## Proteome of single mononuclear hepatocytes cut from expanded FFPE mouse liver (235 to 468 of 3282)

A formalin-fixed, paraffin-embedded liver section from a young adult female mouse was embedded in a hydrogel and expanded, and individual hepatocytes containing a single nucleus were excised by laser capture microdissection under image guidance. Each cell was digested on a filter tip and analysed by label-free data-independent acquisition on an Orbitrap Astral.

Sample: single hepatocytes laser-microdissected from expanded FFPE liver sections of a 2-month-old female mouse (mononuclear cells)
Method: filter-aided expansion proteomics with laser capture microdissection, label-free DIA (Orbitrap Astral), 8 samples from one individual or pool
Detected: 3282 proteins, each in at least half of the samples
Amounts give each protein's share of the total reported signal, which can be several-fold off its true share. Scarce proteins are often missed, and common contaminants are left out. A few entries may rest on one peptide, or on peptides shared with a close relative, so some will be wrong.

235. Urocanate hydratase (Uroc1) [Q8VC12] — 890 ppm
236. F-box/LRR-repeat protein 4 (Fbxl4) [Q8BH70] — 890 ppm
237. Transketolase (Tkt) [P40142] — 880 ppm
238. Fatty acid synthase (Fasn) [P19096] — 880 ppm
239. Liver carboxylesterase 1 (Ces1) [Q8VCC2] — 880 ppm
240. Tubulin alpha-1A chain (Tuba1a) [P68369] — 870 ppm
241. Cytochrome b5 (Cyb5a) [P56395] — 870 ppm
242. Elongation factor 1-gamma (Eef1g) [Q9D8N0] — 870 ppm
243. Mitochondrial amidoxime reducing component 2 (Mtarc2) [Q922Q1] — 870 ppm
244. Microsomal triglyceride transfer protein large subunit (Mttp) [O08601] — 860 ppm
245. Amine oxidase [flavin-containing] B (Maob) [Q8BW75] — 860 ppm
246. Heat shock protein HSP 90-alpha (Hsp90aa1) [P07901] — 860 ppm
247. Polyadenylate-binding protein 1 (Pabpc1) [P29341] — 860 ppm
248. Large ribosomal subunit protein uL29 (Rpl35) [Q6ZWV7] — 850 ppm
249. Enoyl-CoA hydratase, mitochondrial (Echs1) [Q8BH95] — 850 ppm
250. Small ribosomal subunit protein uS5 (Rps2) [P25444] — 850 ppm
251. Thioredoxin-dependent peroxide reductase, mitochondrial (Prdx3) [P20108] — 840 ppm
252. Elongation factor Tu, mitochondrial (Tufm) [Q8BFR5] — 830 ppm
253. Elongation factor 1-delta (Eef1d) [P57776] — 830 ppm
254. NADPH-dependent 3-keto-steroid reductase Hsd3b5 (Hsd3b5) [Q61694] — 830 ppm
255. Cytosol aminopeptidase (Lap3) [Q9CPY7] — 830 ppm
256. Alanine--glyoxylate aminotransferase 2, mitochondrial (Agxt2) [Q3UEG6] — 830 ppm
257. Serine hydrolase BPHL (Bphl) [Q8R164] — 820 ppm
258. Large ribosomal subunit protein eL34 (Rpl34) [Q9D1R9] — 820 ppm
259. NADPH--cytochrome P450 reductase (Por) [P37040] — 820 ppm
260. Fumarate hydratase, mitochondrial (Fh) [P97807] — 820 ppm
261. Large ribosomal subunit protein eL33 (Rpl35a) [O55142] — 810 ppm
262. Radixin (Rdx) [P26043] — 810 ppm
263. UDP-glucuronosyltransferase 2A3 (Ugt2a3) [Q8BWQ1] — 810 ppm
264. Serum paraoxonase/arylesterase 1 (Pon1) [P52430] — 800 ppm
265. Alanine--glyoxylate aminotransferase (Agxt) [O35423] — 800 ppm
266. F-box only protein 50 (Nccrp1) [G3X9C2] — 790 ppm
267. Heterogeneous nuclear ribonucleoprotein A3 (Hnrnpa3) [Q8BG05] — 790 ppm
268. Large ribosomal subunit protein uL10 (Rplp0) [P14869] — 790 ppm
269. Elongation factor 1-beta (Eef1b) [O70251] — 790 ppm
270. Large ribosomal subunit protein uL5 (Rpl11) [Q9CXW4] — 780 ppm
271. Peptidyl-prolyl cis-trans isomerase B (Ppib) [P24369] — 780 ppm
272. Heterogeneous nuclear ribonucleoprotein U (Hnrnpu) [Q8VEK3] — 780 ppm
273. Constitutive coactivator of PPAR-gamma-like protein 1 (FAM120A) [Q6A0A9] — 780 ppm
274. Carboxylesterase 3B (Ces3b) [Q8VCU1] — 770 ppm
275. Cytochrome b-c1 complex subunit 1, mitochondrial (Uqcrc1) [Q9CZ13] — 770 ppm
276. Cytochrome P450 2D26 (Cyp2d26) [Q8CIM7] — 770 ppm
277. ATP synthase F(1) complex subunit delta, mitochondrial (Atp5f1d) [Q9D3D9] — 770 ppm
278. Trans-1,2-dihydrobenzene-1,2-diol dehydrogenase (Dhdh) [Q9DBB8] — 760 ppm
279. Large ribosomal subunit protein eL24 (Rpl24) [Q8BP67] — 760 ppm
280. Staphylococcal nuclease domain-containing protein 1 (Snd1) [Q78PY7] — 760 ppm
281. Tricarboxylate transport protein, mitochondrial (Slc25a1) [Q8JZU2] — 750 ppm
282. Large ribosomal subunit protein uL23 (Rpl23a) [P62751] — 750 ppm
283. ADP-ribosylation factor 5 (Arf5) [P84084] — 750 ppm
284. Peroxiredoxin-2 (Prdx2) [Q61171] — 750 ppm
285. Lysozyme C-1 (Lyz1) [P17897] — 750 ppm
286. Protein ERGIC-53 (Lman1) [Q9D0F3] — 740 ppm
287. Dolichyl-diphosphooligosaccharide--protein glycosyltransferase 48 kDa subunit (Ddost) [O54734] — 740 ppm
288. Proteasome subunit alpha type-1 (Psma1) [Q9R1P4] — 740 ppm
289. NADP-dependent malic enzyme (Me1) [P06801] — 740 ppm
290. Carboxymethylenebutenolidase homolog (Cmbl) [Q8R1G2] — 740 ppm
291. Very long-chain specific acyl-CoA dehydrogenase, mitochondrial (Acadvl) [P50544] — 740 ppm
292. Formimidoyltransferase-cyclodeaminase (Ftcd) [Q91XD4] — 730 ppm
293. Aspartate dehydrogenase domain-containing protein (Aspdh) [Q9DCQ2] — 730 ppm
294. Nucleolin (Ncl) [P09405] — 730 ppm
295. Annexin A2 (Anxa2) [P07356] — 730 ppm
296. Carbonyl reductase [NADPH] 1 (Cbr1) [P48758] — 730 ppm
297. Tropomyosin alpha-3 chain (Tpm3) [P21107] — 730 ppm
298. Parkinson disease protein 7 homolog (Park7) [Q99LX0] — 720 ppm
299. Apoptosis-inducing factor 1, mitochondrial (Aifm1) [Q9Z0X1] — 720 ppm
300. Glutathione S-transferase omega-1 (Gsto1) [O09131] — 720 ppm
301. D-dopachrome decarboxylase (Ddt) [O35215] — 720 ppm
302. Plastin-3 (Pls3) [Q99K51] — 720 ppm
303. 14-3-3 protein epsilon (Ywhae) [P62259] — 710 ppm
304. Peroxisomal 2,4-dienoyl-CoA reductase [(3E)-enoyl-CoA-producing] (Decr2) [Q9WV68] — 710 ppm
305. Thiol S-methyltransferase TMT1B (Tmt1b) [Q9DD20] — 710 ppm
306. Cofilin-1 (Cfl1) [P18760] — 710 ppm
307. Alpha-aminoadipic semialdehyde synthase, mitochondrial (Aass) [Q99K67] — 710 ppm
308. Small ribosomal subunit protein uS9 (Rps16) [P14131] — 710 ppm
309. 14-3-3 protein zeta/delta (Ywhaz) [P63101] — 700 ppm
310. Adenosine 5'-monophosphoramidase HINT2 (Hint2) [Q9D0S9] — 700 ppm
311. Large ribosomal subunit protein uL3 (Rpl3) [P27659] — 700 ppm
312. Receptor expression-enhancing protein 6 (Reep6) [Q9JM62] — 700 ppm
313. Small COPII coat GTPase SAR1B (Sar1b) [Q9CQC9] — 690 ppm
314. Spliceosome RNA helicase Ddx39b (Ddx39b) [Q9Z1N5] — 690 ppm
315. Cytoplasmic aconitate hydratase (Aco1) [P28271] — 690 ppm
316. Epimerase family protein SDR39U1 (Sdr39u1) [Q5M8N4] — 680 ppm, seen in 7 of 8
317. Cytochrome P450 4B1 (Cyp4b1) [Q64462] — 680 ppm, seen in 7 of 8
318. Purine nucleoside phosphorylase (Pnp) [P23492] — 680 ppm
319. 4-aminobutyrate aminotransferase, mitochondrial (Abat) [P61922] — 680 ppm
320. Eukaryotic translation initiation factor 5A-1 (Eif5a) [P63242] — 680 ppm
321. 2-oxoisovalerate dehydrogenase subunit alpha, mitochondrial (Bckdha) [P50136] — 680 ppm
322. N-acetyltransferase family 8 member 2 (Nat8f2) [Q8CHQ9] — 680 ppm
323. Ras-related protein Rab-10 (Rab10) [P61027] — 680 ppm
324. Selenide, water dikinase 2 (Sephs2) [P97364] — 670 ppm
325. Succinate dehydrogenase [ubiquinone] iron-sulfur subunit, mitochondrial (Sdhb) [Q9CQA3] — 670 ppm
326. Acetyl-CoA acetyltransferase, cytosolic (Acat2) [Q8CAY6] — 670 ppm
327. Kynurenine 3-monooxygenase (Kmo) [Q91WN4] — 670 ppm
328. Small ribosomal subunit protein uS8 (Rps15a) [P62245] — 670 ppm
329. Poly(rC)-binding protein 1 (Pcbp1) [P60335] — 670 ppm
330. Omega-amidase NIT2 (Nit2) [Q9JHW2] — 660 ppm
331. Dolichyl-diphosphooligosaccharide--protein glycosyltransferase subunit 1 (Rpn1) [Q91YQ5] — 660 ppm
332. Cytochrome b-c1 complex subunit 2, mitochondrial (Uqcrc2) [Q9DB77] — 660 ppm
333. Small ribosomal subunit protein uS17 (Rps11) [P62281] — 660 ppm
334. Large ribosomal subunit protein eL15 (Rpl15) [Q9CZM2] — 650 ppm
335. GTP:AMP phosphotransferase AK3, mitochondrial (Ak3) [Q9WTP7] — 650 ppm
336. Bifunctional coenzyme A synthase (Coasy) [Q9DBL7] — 650 ppm
337. Mitochondrial peptide methionine sulfoxide reductase (Msra) [Q9D6Y7] — 650 ppm
338. Peptidyl-prolyl cis-trans isomerase FKBP5 (Fkbp5) [Q64378] — 640 ppm, seen in 7 of 8
339. Long-chain fatty acid transport protein 5 (Slc27a5) [Q4LDG0] — 640 ppm
340. Cytochrome P450 2A12 (Cyp2a12) [P56593] — 640 ppm
341. Glycogen [starch] synthase, liver (Gys2) [Q8VCB3] — 640 ppm
342. Small ribosomal subunit protein uS12 (Rps23) [P62267] — 640 ppm
343. Enoyl-CoA hydratase domain-containing protein 2, mitochondrial (Echdc2) [Q3TLP5] — 640 ppm, seen in 7 of 8
344. Proteasome subunit beta type-2 (Psmb2) [Q9R1P3] — 630 ppm
345. ATP-binding cassette sub-family D member 3 (Abcd3) [P55096] — 620 ppm
346. Peroxisomal bifunctional enzyme (Ehhadh) [Q9DBM2] — 620 ppm
347. Glutathione S-transferase kappa 1 (Gstk1) [Q9DCM2] — 620 ppm
348. Acyl-CoA-binding protein (Dbi) [P31786] — 610 ppm
349. Peroxisomal acyl-coenzyme A oxidase 2 (Acox2) [Q9QXD1] — 610 ppm
350. Galactose mutarotase (Galm) [Q8K157] — 610 ppm
351. Serine hydroxymethyltransferase, mitochondrial (Shmt2) [Q9CZN7] — 610 ppm
352. Leucine-rich repeat-containing protein 59 (Lrrc59) [Q922Q8] — 610 ppm
353. Enoyl-CoA delta isomerase 1, mitochondrial (Eci1) [P42125] — 610 ppm
354. ATP synthase F(0) complex subunit k, mitochondrial (Atp5mk) [Q78IK2] — 600 ppm
355. Prelamin-A/C (Lmna) [P48678] — 600 ppm
356. Hydroxymethylglutaryl-CoA lyase, mitochondrial (Hmgcl) [P38060] — 600 ppm
357. Murinoglobulin-1 (Mug1) [P28665] — 600 ppm
358. Succinate--CoA ligase [GDP-forming] subunit beta, mitochondrial (Suclg2) [Q9Z2I8] — 600 ppm
359. Phosphatidylethanolamine-binding protein 1 (Pebp1) [P70296] — 590 ppm
360. Long-chain-fatty-acid--CoA ligase 5 (Acsl5) [Q8JZR0] — 590 ppm
361. Large ribosomal subunit protein uL24 (Rpl26) [P61255] — 580 ppm
362. Tubulin alpha-4A chain (Tuba4a) [P68368] — 580 ppm
363. UDP-glucose 6-dehydrogenase (Ugdh) [O70475] — 580 ppm
364. Galectin-9 (Lgals9) [O08573] — 580 ppm
365. Cytochrome c oxidase subunit 7A2, mitochondrial (Cox7a2) [P48771] — 570 ppm
366. Peroxisomal sarcosine oxidase (Pipox) [Q9D826] — 570 ppm
367. Acidic leucine-rich nuclear phosphoprotein 32 family member A (Anp32a) [O35381] — 570 ppm
368. Cytochrome c oxidase subunit 7C, mitochondrial (Cox7c) [P17665] — 570 ppm
369. Large ribosomal subunit protein eL27 (Rpl27) [P61358] — 560 ppm
370. Acyl-protein thioesterase 1 (Lypla1) [P97823] — 560 ppm
371. Xaa-Pro aminopeptidase 3 (Xpnpep3) [B7ZMP1] — 560 ppm, seen in 7 of 8
372. Propionyl-CoA carboxylase alpha chain, mitochondrial (Pcca) [Q91ZA3] — 560 ppm
373. Endoribonuclease LACTB2 (Lactb2) [Q99KR3] — 560 ppm
374. Proliferation-associated protein 2G4 (Pa2g4) [P50580] — 560 ppm
375. Annexin A6 (Anxa6) [P14824] — 560 ppm
376. Transaldolase (Taldo1) [Q93092] — 560 ppm
377. L-gulonolactone oxidase (Gulo) [P58710] — 560 ppm
378. Surfeit locus protein 4 (Surf4) [Q64310] — 560 ppm
379. Large ribosomal subunit protein uL6 (Rpl9) [P51410] — 550 ppm
380. Glycine N-acyltransferase-like protein (Gm4952) [Q5FW57] — 550 ppm
381. Protein disulfide-isomerase A6 (Pdia6) [Q922R8] — 550 ppm
382. Glutaryl-CoA dehydrogenase, mitochondrial (Gcdh) [Q60759] — 550 ppm
383. Destrin (Dstn) [Q9R0P5] — 550 ppm
384. CDGSH iron-sulfur domain-containing protein 1 (Cisd1) [Q91WS0] — 540 ppm
385. Cytochrome b-c1 complex subunit 7 (Uqcrb) [Q9D855] — 540 ppm
386. Large ribosomal subunit protein uL22 (Rpl17) [Q9CPR4] — 540 ppm
387. DnaJ homolog subfamily C member 24 (Dnajc24) [Q91ZF0] — 540 ppm
388. Lipoamide acyltransferase component of branched-chain alpha-keto acid dehydrogenase complex, mitochondrial (Dbt) [P53395] — 540 ppm
389. GTP-binding nuclear protein Ran (Ran) [P62827] — 540 ppm
390. Non-selective voltage-gated ion channel VDAC1 (Vdac1) [Q60932] — 540 ppm
391. Methyltransferase-like 26 (Mettl26) [Q9DCS2] — 530 ppm
392. Cytochrome c oxidase subunit 6C (Cox6c) [Q9CPQ1] — 530 ppm
393. Large ribosomal subunit protein P2 (Rplp2) [P99027] — 530 ppm
394. rRNA 2'-O-methyltransferase fibrillarin (Fbl) [P35550] — 530 ppm
395. Isocitrate dehydrogenase [NADP], mitochondrial (Idh2) [P54071] — 530 ppm
396. Flavin-containing monooxygenase 1 (Fmo1) [P50285] — 530 ppm
397. Cytochrome c oxidase subunit 5B, mitochondrial (Cox5b) [P19536] — 530 ppm
398. Small ribosomal subunit protein eS19 (Rps19) [Q9CZX8] — 530 ppm
399. Protein disulfide-isomerase A4 (Pdia4) [P08003] — 520 ppm
400. Cytochrome c oxidase subunit 6B1 (Cox6b1) [P56391] — 520 ppm
401. Dolichyl-diphosphooligosaccharide--protein glycosyltransferase subunit STT3A (Stt3a) [P46978] — 520 ppm
402. NADH-ubiquinone oxidoreductase 75 kDa subunit, mitochondrial (Ndufs1) [Q91VD9] — 520 ppm
403. Acyl-CoA dehydrogenase family member 11 (Acad11) [Q80XL6] — 520 ppm
404. Cytochrome b-c1 complex subunit Rieske, mitochondrial (Uqcrfs1) [Q9CR68] — 520 ppm
405. Glutamate--cysteine ligase catalytic subunit (Gclc) [P97494] — 520 ppm
406. Tetratricopeptide repeat protein 38 (Ttc38) [A3KMP2] — 520 ppm
407. Small ribosomal subunit protein eS10 (Rps10) [P63325] — 510 ppm
408. Succinate--CoA ligase [ADP-forming] subunit beta, mitochondrial (Sucla2) [Q9Z2I9] — 510 ppm
409. 3 beta-hydroxysteroid dehydrogenase/Delta 5-->4-isomerase type 3 (Hsd3b3) [P26150] — 510 ppm
410. Choline dehydrogenase, mitochondrial (Chdh) [Q8BJ64] — 510 ppm
411. Keratin, type I cytoskeletal 19 (Krt19) [P19001] — 510 ppm, seen in 7 of 8
412. Aspartate aminotransferase, cytoplasmic (Got1) [P05201] — 510 ppm
413. Translocon-associated protein subunit delta (Ssr4) [Q62186] — 500 ppm
414. ATP synthase peripheral stalk subunit d, mitochondrial (Atp5pd) [Q9DCX2] — 500 ppm
415. Proteasome subunit beta type-6 (Psmb6) [Q60692] — 500 ppm
416. Clathrin heavy chain 1 (Cltc) [Q68FD5] — 500 ppm
417. Gasdermin-A (Gsdma) [Q9EST1] — 500 ppm
418. Carnitine O-palmitoyltransferase 2, mitochondrial (Cpt2) [P52825] — 490 ppm
419. Translocon-associated protein subunit alpha (Ssr1) [Q9CY50] — 490 ppm
420. Alpha-1-antitrypsin 1-4 (Serpina1d) [Q00897] — 490 ppm
421. NADH dehydrogenase [ubiquinone] iron-sulfur protein 3, mitochondrial (Ndufs3) [Q9DCT2] — 490 ppm
422. Proteasome subunit alpha type-5 (Psma5) [Q9Z2U1] — 490 ppm
423. Plakophilin-1 (Pkp1) [P97350] — 490 ppm
424. 26S proteasome regulatory subunit 4 (Psmc1) [P62192] — 490 ppm
425. UDP-glucuronosyltransferase 3A2 (Ugt3a2) [Q8JZZ0] — 480 ppm
426. Quinone oxidoreductase (Cryz) [P47199] — 480 ppm
427. Vinculin (Vcl) [Q64727] — 480 ppm
428. Large ribosomal subunit protein uL14 (Rpl23) [P62830] — 480 ppm
429. Cytochrome P450 2C40 (Cyp2c40) [P56657] — 470 ppm
430. Dehydrogenase/reductase SDR family member 4 (Dhrs4) [Q99LB2] — 470 ppm
431. GTP cyclohydrolase 1 feedback regulatory protein (Gchfr) [P99025] — 470 ppm
432. Mannose-binding protein C (Mbl2) [P41317] — 470 ppm, seen in 7 of 8
433. Bleomycin hydrolase (Blmh) [Q8R016] — 470 ppm
434. Sulfite oxidase, mitochondrial (Suox) [Q8R086] — 470 ppm
435. Isobutyryl-CoA dehydrogenase, mitochondrial (Acad8) [Q9D7B6] — 470 ppm
436. Phytanoyl-CoA dioxygenase, peroxisomal (Phyh) [O35386] — 470 ppm
437. Proteasome subunit beta type-7 (Psmb7) [P70195] — 460 ppm
438. Small ribosomal subunit protein eS1 (Rps3a) [P97351] — 460 ppm
439. Tubulin beta-2A chain (Tubb2a) [Q7TMM9] — 460 ppm
440. Heterogeneous nuclear ribonucleoprotein K (Hnrnpk) [P61979] — 460 ppm
441. Ribosome-binding protein 1 (Rrbp1) [Q99PL5] — 460 ppm
442. Macrophage migration inhibitory factor (Mif) [P34884] — 460 ppm
443. 1,4-alpha-glucan-branching enzyme (Gbe1) [Q9D6Y9] — 460 ppm
444. (3R)-3-hydroxyacyl-CoA dehydrogenase (Hsd17b8) [P50171] — 460 ppm
445. Aflatoxin B1 aldehyde reductase member 2 (Akr7a2) [Q8CG76] — 450 ppm
446. Vacuolar protein sorting-associated protein 16 homolog (Vps16) [Q920Q4] — 450 ppm, seen in 7 of 8
447. Delta-aminolevulinic acid dehydratase (Alad) [P10518] — 450 ppm
448. Aldose reductase-related protein 2 (Akr1b8) [P45377] — 450 ppm
449. Proteasome subunit alpha type-4 (Psma4) [Q9R1P0] — 440 ppm
450. Coatomer subunit alpha (Copa) [Q8CIE6] — 440 ppm
451. Large ribosomal subunit protein eL29 (Rpl29) [P47915] — 440 ppm
452. U3 small nucleolar ribonucleoprotein protein IMP4 (Imp4) [Q8VHZ7] — 440 ppm, seen in 7 of 8
453. Proteasome subunit alpha type-6 (Psma6) [Q9QUM9] — 440 ppm
454. Proteasome subunit beta type-1 (Psmb1) [O09061] — 440 ppm, seen in 7 of 8
455. Enoyl-CoA delta isomerase 2 (Eci2) [Q9WUR2] — 440 ppm
456. Ketohexokinase (Khk) [P97328] — 440 ppm
457. Rab GDP dissociation inhibitor beta (Gdi2) [Q61598] — 440 ppm
458. Calnexin (Canx) [P35564] — 440 ppm
459. Small ribosomal subunit protein uS10 (Rps20) [P60867] — 440 ppm
460. Large ribosomal subunit protein eL28 (Rpl28) [P41105] — 430 ppm
461. Heat shock protein 75 kDa, mitochondrial (Trap1) [Q9CQN1] — 430 ppm
462. Protein transport protein Sec61 subunit beta (Sec61b) [Q9CQS8] — 430 ppm
463. Kynureninase (Kynu) [Q9CXF0] — 430 ppm
464. Sideroflexin-1 (Sfxn1) [Q99JR1] — 430 ppm, seen in 7 of 8
465. Proteasome subunit alpha type-2 (Psma2) [P49722] — 430 ppm
466. NADH dehydrogenase [ubiquinone] 1 beta subcomplex subunit 10 (Ndufb10) [Q9DCS9] — 430 ppm
467. Cytochrome b (Mt-Cyb) [P00158] — 430 ppm
468. Small ribosomal subunit protein eS7 (Rps7) [P62082] — 420 ppm